Title: Slc25a24 – Mitochondrial adenyl nucleotide antiporter SLC25A24 in Mus musculus (entries 1 to 179 of 358)

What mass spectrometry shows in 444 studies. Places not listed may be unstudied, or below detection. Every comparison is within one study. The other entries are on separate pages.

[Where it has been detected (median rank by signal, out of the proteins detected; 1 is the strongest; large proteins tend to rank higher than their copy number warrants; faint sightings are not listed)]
- MIN6 cells  no. 170 of 8300 (1 study)
- reprogrammed hepatocytes  no. 150 of 3800 (1 study)
- hepatoma cells  no. 240 of 8600 (1 study)
- MH22a cells  no. 230 of 6300 (1 study)
- proximal colon  no. 240 of 5900 (1 study)
- LLC cells  no. 240 of 5500 (1 study)
- Y1 cells  no. 190 of 3400 (1 study)
- distal colon  no. 260 of 6000 (1 study)
- intestinal epithelial cells  no. 300 of 7300 (1 study)
- colon epithelial cells  no. 240 of 4700 (5 studies, 140 to 800)
- colon epithelium (Mus musculus with Citrobacter rodentium)  no. 290 of 6300 (1 study)
- ileum  no. 240 of 3800 (2 studies, 200 to 280)
- mast cells  no. 350 of 6600 (1 study)
- small intestine epithelium  no. 340 of 4200 (2 studies, 250 to 420)
- primary myoblasts  no. 390 of 5000 (2 studies, 310 to 480)
- N9 microglia  no. 460 of 6300 (1 study)
- intestinal villus  no. 190 of 1000 (1 study)
- liver-recruited macrophages  no. 400 of 4600 (1 study)
- pancreatic cancer cells  no. 540 of 7100 (1 study)
- large intestine  no. 550 of 7300 (1 study)
- bone marrow-derived dendritic cells (Mus musculus with Murine coronavirus)  no. 340 of 2600 (1 study)
- granulosa cells  no. 400 of 3200 (1 study)
- cortical astrocytes  no. 580 of 6500 (1 study)
- MEF cells  no. 520 of 5100 (1 study)
- bEnd.3 cells  no. 560 of 5300 (2 studies, 340 to 770)
- C2C12 cells  no. 600 of 6100 (2 studies, 460 to 750)
- tenocytes  no. 630 of 6200 (1 study)
- superior mesenteric artery  no. 420 of 2400 (1 study)
- type II pneumocytes  no. 340 of 1600 (1 study)
- liver sinusoidal endothelial cells  no. 690 of 6500 (1 study)
- preosteoclasts  no. 640 of 5600 (1 study)
- MutuDC cells  no. 690 of 6400 (1 study)
- AML12 cells  no. 550 of 4100 (3 studies, 320 to 860)
- cecum  no. 570 of 4200 (1 study)
- LM3 cells  no. 670 of 5800 (1 study)
- γδT17 cells  no. 700 of 6100 (1 study)
- kidney glomerulus  no. 840 of 8800 (1 study)
- fibroblasts  no. 720 of 6400 (2 studies, 490 to 950)
- back skin dermis  no. 400 of 1900 (1 study)
- pulmonary artery smooth muscle cells  no. 440 of 2200 (1 study)
- macrophages  no. 690 of 5500 (2 studies, 480 to 900)
- Hoxb8-derived macrophages  no. 670 of 5100 (2 studies, 570 to 770)
- iKras PDAC cells  no. 700 of 5100 (1 study)
- gonadal white adipocytes  no. 850 of 7600 (1 study)
- thoracic aorta  no. 870 of 7900 (1 study)
- jejunum  no. 660 of 4500 (4 studies, 420 to 1000)
- bone marrow-derived macrophages  no. 650 of 4300 (12 studies, middle half 620 to 790)
- KP-1 cells  no. 600 of 3600 (1 study)
- ear dermis  no. 450 of 2000 (1 study)
- ML-1 cells  no. 860 of 7000 (1 study)
- EpH4 cells  no. 440 of 1800 (1 study)
- KPK cells  no. 630 of 3700 (1 study)
- pericytes  no. 740 of 5000 (1 study)
- NIH-3T3 cells  no. 710 of 4600 (8 studies, middle half 560 to 1000)
- gastric epithelial cells  no. 700 of 4400 (1 study)
- lung neutrophils  no. 670 of 4000 (2 studies, 610 to 740)
- muscle stem cells  no. 820 of 5900 (2 studies, 780 to 870)
- GT1-7 cells  no. 660 of 3700 (1 study)
- mIMCD-3 cells  no. 780 of 5100 (2 studies, 780 to 790)
- small cell lung cancer cells  no. 850 of 5700 (1 study)
- NSC-34 cells  no. 890 of 6300 (1 study)
- alveolar macrophages  no. 720 of 4000 (1 study)
- CLU177 cells  no. 740 of 4100 (1 study)
- intestine  no. 1000 of 7600 (3 studies, 390 to 2400)
- bone marrow neutrophils  no. 730 of 4000 (3 studies, 560 to 770)
- cortical thymic epithelial cells  no. 650 of 2900 (1 study)
- middle cerebral artery  no. 390 of 1100 (1 study)
- diaphragm  no. 940 of 6100 (1 study)
- embryonic fibroblasts  no. 850 of 4800 (26 studies, middle half 660 to 1100)
- glomeruli  no. 1200 of 9700 (1 study)
- glomerular endothelial cells  no. 780 of 4000 (1 study)
- podocytes  no. 920 of 5500 (2 studies, 650 to 1200)
- C2C12 myotubes  no. 760 of 3700 (4 studies, 400 to 1100)
- natural killer cells  no. 850 of 4600 (2 studies, 660 to 1000)
- J774A.1 cells  no. 970 of 5900 (1 study)
- intestinal organoids  no. 850 of 4600 (3 studies, 590 to 1500)
- Hoxb8-derived neutrophils  no. 800 of 3900 (1 study)
- colon  no. 740 of 3300 (12 studies, middle half 600 to 930)
- peritoneal exudate cells  no. 900 of 4700 (1 study)
- cerebral microvessels  no. 630 of 2300 (1 study)
- ovary  no. 1100 of 6900 (2 studies, 650 to 1600)
- peritoneal mast cells  no. 920 of 4700 (1 study)
- B16 cells  no. 1000 of 5600 (1 study)
- Hepa 1-6 cells  no. 1100 of 6100 (2 studies, 840 to 1300)
- skin fibroblasts  no. 1000 of 5400 (1 study)
- cardiac outflow tract  no. 1100 of 6200 (1 study)
- blood myeloid cells  no. 1100 of 6000 (1 study)
- peritoneal macrophages  no. 1200 of 6800 (1 study)
- Th17 cells  no. 1100 of 6000 (1 study)
- mesangial cells  no. 850 of 3500 (1 study)
- intestinal smooth muscle  no. 450 of 960 (1 study)
- TtT/GF cells  no. 640 of 2000 (1 study)
- MPC3 cells  no. 730 of 2500 (1 study)
- cecal submucosal edema  no. 660 of 2100 (1 study)
- small intestine  no. 1100 of 6000 (2 studies, 870 to 1400)
- colon (Mus musculus with Citrobacter rodentium)  no. 1000 of 4700 (1 study)
- stomach  no. 1300 of 7700 (3 studies, 1300 to 1800)
- intestinal crypts  no. 930 of 3800 (2 studies, 300 to 1600)
- forebrain  no. 1300 of 7600 (1 study)
- aorta  no. 1000 of 4400 (3 studies, 1000 to 1100)
- CT26 cells  no. 710 of 2100 (1 study)
- bone marrow-derived macrophages (Mus musculus with Mycobacterium avium)  no. 720 of 2100 (1 study)
- lymph node fibroblastic reticular cells  no. 810 of 2800 (1 study)
- small mesenteric artery  no. 510 of 1100 (1 study)
- bone marrow inflammatory monocytes  no. 1300 of 6700 (1 study)
- kidney medullary cells  no. 1000 of 4200 (1 study)
- IMG microglial cells  no. 1400 of 7700 (2 studies, 1100 to 1700)
- circle of Willis  no. 1000 of 4000 (1 study)
- B16-F10 cells  no. 1400 of 7400 (1 study)
- bone marrow monocytes  no. 1000 of 4100 (1 study)
- feces (microbial community with Mus musculus)  no. 450 of 750 (1 study)
- lung fibroblasts  no. 1400 of 7100 (1 study)
- nucleus pulposus  no. 1100 of 4300 (1 study)
- lung tumor  no. 1300 of 5500 (1 study)
- immortalized macrophages  no. 990 of 3400 (2 studies, 500 to 1500)
- osteoclasts  no. 1000 of 3400 (1 study)
- muscle satellite cells  no. 880 of 2700 (1 study)
- brain endothelial cells  no. 1100 of 4300 (5 studies, 260 to 1600)
- lung  no. 1300 of 5800 (17 studies, middle half 760 to 1500)
- cornea  no. 590 of 1100 (1 study)
- splenic red pulp macrophages  no. 1400 of 6400 (1 study)
- intestinal crypt (Paneth cell-enriched)  no. 560 of 1000 (1 study)
- BMA3.1A7 cells  no. 1300 of 5500 (1 study)
- 3T3-L1 adipocytes  no. 980 of 3000 (1 study)
- synovial fluid cells  no. 1000 of 3100 (1 study)
- RAW264.7 cells  no. 1300 of 5100 (4 studies, 280 to 1800)
- colon enterocytes  no. 710 of 1500 (1 study)
- Neuro-2a cells  no. 1500 of 6900 (3 studies, 710 to 1900)
- RIL-175 cells  no. 810 of 1900 (1 study)
- paw skin  no. 1600 of 6900 (2 studies, 1400 to 1700)
- epididymal white adipose tissue  no. 1400 of 5500 (4 studies, 990 to 2400)
- spinal cord macrophages  no. 1800 of 8400 (1 study)
- aortic arch  no. 860 of 1900 (2 studies, 830 to 900)
- bone marrow-derived dendritic cells  no. 1000 of 2900 (2 studies, 320 to 1800)
- liver endothelial cells  no. 1300 of 4100 (1 study)
- hematopoietic progenitor cells  no. 1600 of 6600 (1 study)
- embryo head  no. 1700 of 7400 (1 study)
- calvaria  no. 1300 of 4600 (1 study)
- colonic mucus  no. 790 of 1500 (1 study)
- subcutaneous adipose tissue  no. 1600 of 6200 (2 studies, 1400 to 1800)
- T cells  no. 1600 of 6100 (3 studies, 1400 to 3000)
- lung tumor-derived cells  no. 900 of 1800 (1 study)
- forearm bone  no. 1700 of 6400 (1 study)
- colon absorptive progenitor cells  no. 870 of 1600 (1 study)
- kidney (Mus musculus with Mouse kidney parvovirus)  no. 980 of 2100 (1 study)
- reticulocytes  no. 960 of 2000 (1 study)
- pelvis  no. 1700 of 6100 (1 study)
- BV-2 cells  no. 1700 of 6100 (4 studies, 1600 to 3400)
- tendon  no. 1300 of 3600 (1 study)
- monocytic MDSCs  no. 950 of 1900 (1 study)
- glomerulus  no. 1400 of 4200 (5 studies, 740 to 1800)
- visceral adipose tissue  no. 1800 of 6300 (2 studies, 1300 to 2300)
- calvarial osteoblasts  no. 1600 of 4800 (1 study)
- colon secretory progenitor cells  no. 770 of 1100 (1 study)
- sciatic nerve  no. 1800 of 6400 (5 studies, 1200 to 2400)
- Pfa1 cells  no. 1500 of 4100 (1 study)
- pancreatic cancer organoids  no. 1700 of 5100 (1 study)
- femur  no. 1900 of 6200 (1 study)
- pancreatic epithelial cells  no. 1700 of 5400 (1 study)
- dorsal root ganglion  no. 2100 of 7900 (3 studies, 1700 to 2800)
- Paneth cells  no. 1600 of 4600 (1 study)
- subcutaneous white adipose tissue  no. 1900 of 6100 (3 studies, 1800 to 2000)
- bone marrow  no. 1600 of 4400 (4 studies, 1200 to 1700)
- back skin  no. 1500 of 3600 (1 study)
- CD4+ T cells  no. 2100 of 7100 (7 studies, 1100 to 2800)
- Pfa1 embryonic fibroblasts  no. 1100 of 1900 (1 study)
- cytotoxic T cells  no. 2100 of 6600 (5 studies, 1600 to 2400)
- spleen  no. 2100 of 6600 (11 studies, middle half 1900 to 2400)
- aortic root  no. 1300 of 2400 (1 study)
- preMegE bone marrow progenitors  no. 1700 of 4200 (1 study)
- lineage-negative bone marrow cells  no. 1700 of 4000 (1 study)
- immortalized bone marrow-derived macrophages  no. 1900 of 5100 (3 studies, 1800 to 2300)
- AML cells  no. 2000 of 5600 (1 study)
- blood progenitor cells  no. 2400 of 8300 (1 study)
- cancer-associated fibroblasts  no. 2000 of 5500 (1 study)
- colon crypt stem cells  no. 1100 of 1600 (1 study)
- CD8+ T cells  no. 2200 of 6700 (8 studies, middle half 1900 to 3200)
- forepaw  no. 1600 of 3500 (1 study)
- alveolar type 2 cells  no. 1700 of 3700 (1 study)